Title: Saccharomyces cerevisiae FBP1 (Fructose-1,6-bisphosphatase)

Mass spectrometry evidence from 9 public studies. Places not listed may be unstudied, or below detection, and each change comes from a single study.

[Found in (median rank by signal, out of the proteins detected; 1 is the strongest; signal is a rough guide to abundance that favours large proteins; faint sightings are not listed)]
* meiotic cells [no. 120 of 2600 (1 study)]
* colonies [no. 210 of 2500 (1 study)]

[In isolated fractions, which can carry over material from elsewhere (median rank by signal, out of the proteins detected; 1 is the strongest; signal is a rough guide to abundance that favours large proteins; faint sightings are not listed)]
* cultured cells, mitochondria [no. 930 of 3300 (2 studies, 740 to 1100)]

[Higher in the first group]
* stationary phase vs logarithmic phase, both in YPD medium, in Saccharomyces cerevisiae cells: quantified only in YPD stationary (n=2)
* oleate vs glucose as carbon source, in whole cells of Saccharomyces cerevisiae strain BY4741: 520x (n=4)
* 37 °C vs 23 °C in wild type, in mitochondria isolated from Saccharomyces cerevisiae YPH499 cells: 1.9x (n=4)

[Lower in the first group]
* nitrogen limitation (C/N 30) vs carbon limitation, in Saccharomyces cerevisiae chemostat cultures at dilution rate 0.2 per hour: 5.3x (n=2)
* nitrogen limitation (C/N 50) vs carbon limitation, in Saccharomyces cerevisiae chemostat cultures at dilution rate 0.2 per hour: 4.9x (n=2)
* nitrogen limitation (C/N 115) vs carbon limitation, in Saccharomyces cerevisiae chemostat cultures at dilution rate 0.2 per hour: 4.6x (n=2)
* 30 min recovery vs YPE growth, wild type, in Saccharomyces cerevisiae cells: 2.2x (n=3)
* 2 h recovery vs YPE growth, wild type, in Saccharomyces cerevisiae cells: 48x (n=3)
* PMR1 deletion vs wild type, in Saccharomyces cerevisiae cells grown on synthetic minimal glucose medium for 24 h: 2.4x (n=3)

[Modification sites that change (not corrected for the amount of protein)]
* T13 phosphorylation (P09201): SPO11 (DNA breaks) vs spo11-Y135F catalytic mutant (no breaks), in meiotic prophase-arrested ndt80 pph3 deletion Saccharomyces cerevisiae diploid cells: 22x higher (n=3)